Mus musculus Gse1 Genetic suppressor element 1 [Q3U3C9]

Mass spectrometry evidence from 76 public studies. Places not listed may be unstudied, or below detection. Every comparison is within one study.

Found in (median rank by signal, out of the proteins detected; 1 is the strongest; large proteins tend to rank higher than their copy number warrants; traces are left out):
- E0771 cells; no. 1200 of 6000 (1 study)
- lung tumor; no. 1500 of 4400 (1 study)
- Hepa 1-6 cells; no. 2100 of 4500 (1 study)
- intestinal crypts; no. 2100 of 4100 (1 study)
- bone marrow-derived macrophages; no. 3000 of 8000 (2 studies, 740 to 5200)
- preMegE bone marrow progenitors; no. 2300 of 4200 (1 study)
- preCFU-E bone marrow progenitors; no. 2300 of 4400 (1 study)
- Neuro-2a cells; no. 3000 of 7200 (2 studies, 2000 to 3900)
- blood progenitor cells; no. 3200 of 8300 (1 study)
- Ba/F3 cells; no. 2600 of 5300 (2 studies, 2100 to 3100)
- anterior presomitic mesoderm; no. 3200 of 7500 (1 study)
- cortical GFP-negative cells; no. 2500 of 4700 (1 study)
- embryonic cerebral cortex; no. 3000 of 6200 (2 studies, 2300 to 3600)
- blood myeloid cells; no. 3000 of 6000 (1 study)
- colon epithelium (Mus musculus with Citrobacter rodentium); no. 3000 of 6300 (1 study)
- pancreatic islets; no. 3600 of 8500 (2 studies, 2600 to 4700)
- inhibitory forebrain neurons; no. 2400 of 3800 (1 study)
- posterior presomitic mesoderm; no. 3400 of 7400 (1 study)
- somites; no. 3600 of 7500 (1 study)
- muscle stem cells; no. 3500 of 6900 (1 study)
- T cells; no. 3400 of 6500 (2 studies, 2200 to 4700)
- mast cells; no. 3500 of 6600 (1 study)
- retina; no. 3700 of 7300 (3 studies, 3300 to 4700)
- colon epithelial cells; no. 3700 of 7300 (2 studies, 3000 to 4500)
- neuroblastoma tumor; no. 4200 of 8200 (2 studies, 4100 to 4200)
- thymus; no. 4100 of 7900 (2 studies)
- cytotoxic T cells; no. 3800 of 6600 (1 study)
- embryonic stem cells; no. 4000 of 7200 (7 studies, 2300 to 5300)
- glomeruli; no. 4800 of 9700 (1 study)
- embryo head; no. 4200 of 7400 (1 study)
- distal colon; no. 3800 of 6000 (1 study)
- spleen; no. 4300 of 7600 (4 studies, 2800 to 5600)
- MutuDC cells; no. 4000 of 6400 (1 study)
- ML-1 cells; no. 4300 of 7100 (1 study)
- pluripotent stem cells; no. 4600 of 7000 (1 study)
- MIN6 cells; no. 5100 of 8300 (1 study)
- hepatoma cells; no. 5200 of 8600 (1 study)
- lymph node T cells; no. 4700 of 7000 (1 study)
- embryonic fibroblasts; no. 5400 of 9000 (1 study)
- brain; no. 6100 of 9400 (1 study)

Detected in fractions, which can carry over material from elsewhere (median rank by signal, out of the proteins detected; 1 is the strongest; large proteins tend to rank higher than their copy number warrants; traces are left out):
- C2C12 cells, nucleus; no. 1100 of 5800 (1 study)
- embryonic stem cells, chromatin; no. 840 of 2900 (1 study)

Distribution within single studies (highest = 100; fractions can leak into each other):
- fractions of neural stem cells: cytosol 100, whole 68, nucleus 17

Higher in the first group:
- TLR9 ligand added vs none, in wild-type B cells stimulated with anti-IgM and anti-CD40, in splenic CD23+ B cells from mice, purified and stimulated in vitro: 1.5-fold (n=4)
- TLR9 ligand added vs none, in Rock1 knockout B cells stimulated with anti-IgM and anti-CD40, in splenic CD23+ B cells from mice, purified and stimulated in vitro: 1.4-fold (n=4)
- quizartinib (24 h) vs untreated, in mouse Ba/F3 cells expressing FLT3-ITD with the insertion in the juxtamembrane domain: 1.7-fold (n=4)
- quizartinib (24 h) vs untreated, in mouse Ba/F3 cells expressing FLT3-ITD with the insertion in the tyrosine kinase domain: 1.8-fold (n=4)
- 48 h of epiblast-like cell induction vs untreated, in mouse embryonic stem cells (E14TG2a) differentiated towards epiblast-like cells: 1.7-fold (n=4)
- 72 h of epiblast-like cell induction vs untreated, in mouse embryonic stem cells (E14TG2a) differentiated towards epiblast-like cells: 1.7-fold (n=4)

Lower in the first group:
- activated vs naive, in primary B cells from mouse lymph nodes: quantified only in Naive (n=3)
- LPS and IL-4 (24 h) vs naive, in CD19+ B cells sorted from lymph nodes of adult C57BL/6 mice: 2-fold (n=3)
- anti-IgM + anti-CD40 (40 h) vs naive, in B cells purified from lymph nodes of adult C57BL/6 mice: quantified only in naive (n=3)
- Compound 27 Elovl1 inhibitor (5 days) vs vehicle, in cytoplasmic fraction of bone marrow cells from INR leukemic mice co-cultured with bone marrow endothelial cells: 1.8-fold (n=3)
- Compound 27 Elovl1 inhibitor (7 days) vs vehicle, in membrane fraction of bone marrow cells from INR leukemic mice co-cultured with bone marrow endothelial cells: 3.7-fold (n=3)
- cycloheximide vs none, during 4.5 h anti-CD3 restimulation, wild type, in in vitro activated cytotoxic T lymphocytes from mouse, maintained in IL-2: 3-fold (n=4)
- cycloheximide vs none, during 4.5 h anti-CD3 restimulation, Usp30 knockout, in in vitro activated cytotoxic T lymphocytes from mouse, maintained in IL-2: 2.2-fold (n=4)
- treated vs untreated, in distal colon of mice: 1.9-fold (n=8)
- 6-AN/Cys@ZIF-8 (24 h) vs untreated, in mouse Hepa1-6 hepatoma cells: 1.5-fold (n=4)
- Foxn1 overexpression vs GFP control, both in hypoxia, in cultured mouse keratinocytes co-cultured with dermal fibroblasts: 1.8-fold
- 4 weeks vs 1 week of age, in spleen of C57BL/6J mice: 1.8-fold (n=10)

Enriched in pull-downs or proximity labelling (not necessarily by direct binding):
- HA-IKZF1 wild-type pull-down vs control cells pull-down, in anti-HA pull-downs from mouse B3 pre-B cells: 12-fold (n=3)
- APEX2-CDK3 proximity labeling vs control AAV, in biotin-phenol proximity-labeled streptavidin pull-downs from AAV-infected primary mouse cortical neurons: 4.5-fold (n=3)
- BirA*-LSD1 pull-down vs BirA*-NLS, before retinoic acid, in streptavidin pull-downs from mouse embryonic stem cells stably expressing BirA* fusion proteins: 220-fold (n=4)
- BirA*-LSD1 pull-down vs BirA*-NLS, retinoic acid for 24 h, in streptavidin pull-downs from mouse embryonic stem cells stably expressing BirA* fusion proteins: 190-fold (n=4)
- BirA*-LSD1 pull-down vs BirA*-NLS, retinoic acid for 66 h, in streptavidin pull-downs from mouse embryonic stem cells stably expressing BirA* fusion proteins: 280-fold (n=4)
- biotin-labelled p300 proximity pull-down vs no-biotin control, in streptavidin pull-downs from mouse embryonic stem cells expressing a p300 proximity-labelling fusion: quantified only in Plus biotin (n=6)
- wild-type HDAC1-Flag pull-down vs no-rescue control pull-down, in anti-FLAG pull-downs from Hdac1/2 double-knockout mouse embryonic stem cells: quantified only in HDAC1 WT (n=4)
- Homer1 intrabody-TurboID vs control TurboID, in biotinylated proteins captured from hippocampal CA1 pyramidal neurons of mice: 3.6-fold (n=4)
- PSD-targeted TurboID vs cytoplasmic TurboID, in streptavidin pull-downs from somatosensory cortex of Sim1-Cre mice (layer 5 PT neurons): 2.1-fold (n=3)
- KLF5 antibody pull-down vs IgG control, in anti-KLF5 and control IgG immunoprecipitations from mouse trophoblast stem cells: quantified only in TSC KLF5 (n=3)

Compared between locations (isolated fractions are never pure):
- nucleus vs whole cell input, in mouse neural stem cells: 4-fold lower (n=4)
- nucleus vs cytosol, in mouse neural stem cells: 6-fold lower (n=4)

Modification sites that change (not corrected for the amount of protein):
- S10 phosphorylation (Q3U3C9): ruxolitinib and EPO vs EPO alone, wild-type JAK2, in mouse Ba/F3 pro-B cells expressing JAK2: 1.5-fold higher (n=4)
- S1005 phosphorylation (Q3U3C9): EPO vs untreated, wild-type JAK2, in mouse Ba/F3 pro-B cells expressing JAK2: 2.2-fold higher (n=4)
- S80 phosphorylation (Q3U3C9): EPO vs untreated, wild-type JAK2, in mouse Ba/F3 pro-B cells expressing JAK2: 2.7-fold lower (n=4)
- S826 phosphorylation (Q3U3C9): JAK2 V617F vs wild-type JAK2, both untreated, in mouse Ba/F3 pro-B cells expressing JAK2: 2-fold higher (n=4)
- S826 and/or S828 phosphorylation (Q3U3C9): 72 h of epiblast-like cell induction vs untreated, in mouse embryonic stem cells (E14TG2a) differentiated towards epiblast-like cells: 2.8-fold higher (n=4)
- S828 phosphorylation (Q3U3C9): JAK2 V617F vs wild-type JAK2, both untreated, in mouse Ba/F3 pro-B cells expressing JAK2: 2-fold higher (n=4)
- S84 phosphorylation (Q3U3C9): EPO vs untreated, wild-type JAK2, in mouse Ba/F3 pro-B cells expressing JAK2: 1.8-fold lower (n=4)
- S84 phosphorylation (Q3U3C9): quizartinib (24 h) vs untreated, in mouse Ba/F3 cells expressing FLT3-ITD with the insertion in the juxtamembrane domain: 4.1-fold higher (n=4)
- S84 phosphorylation (Q3U3C9): 72 h of epiblast-like cell induction vs untreated, in mouse embryonic stem cells (E14TG2a) differentiated towards epiblast-like cells: 2.8-fold higher (n=4)
- S850 phosphorylation (Q3U3C9): Ybx1 shRNA knockdown vs non-targeting shRNA, in mouse Ba/F3 pro-B cells expressing JAK2 V617F: quantified only in Ybx1 knockdown (n=4)
- S850 phosphorylation (Q3U3C9): HBSS starvation (1 h) vs fed DMEM, in ULK1-re-expressing cells, in ULK1/ULK2 double knockout mouse embryonic fibroblasts: 1.7-fold lower (n=5)
- S857 phosphorylation (Q3U3C9): quizartinib (24 h) vs untreated, in mouse Ba/F3 cells expressing FLT3-ITD with the insertion in the juxtamembrane domain: 1.6-fold higher (n=4)
- S857 phosphorylation (Q3U3C9): 72 h of epiblast-like cell induction vs untreated, in mouse embryonic stem cells (E14TG2a) differentiated towards epiblast-like cells: 2.4-fold higher (n=4)
- S899 phosphorylation (Q3U3C9): etoposide (0.5 µM, 4 h) vs untreated, in mouse embryonic stem cells grown in SILAC medium: 2.2-fold lower (n=2)
- T433 phosphorylation (Q3U3C9): HBSS starvation (1 h) vs fed DMEM, in ULK1-re-expressing cells, in ULK1/ULK2 double knockout mouse embryonic fibroblasts: 1.6-fold lower (n=5)